## Mus musculus COX1, Cytochrome c oxidase subunit 1

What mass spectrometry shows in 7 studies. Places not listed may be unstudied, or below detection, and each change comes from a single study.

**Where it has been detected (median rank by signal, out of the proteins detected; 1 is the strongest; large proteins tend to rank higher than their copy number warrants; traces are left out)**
Hepa 1-6 cells	no. 470 of 4500 (1 study)
AML12 cells	no. 1500 of 4100 (1 study)
prefrontal cortex	no. 3300 of 6200 (1 study)
somites	no. 3700 of 7500 (1 study)
thalamus	no. 4300 of 8800 (1 study)
anterior presomitic mesoderm	no. 4100 of 7500 (1 study)
fibroblasts	no. 4200 of 7900 (1 study)
posterior presomitic mesoderm	no. 4800 of 7400 (1 study)
ML-1 cells	no. 4800 of 7000 (1 study)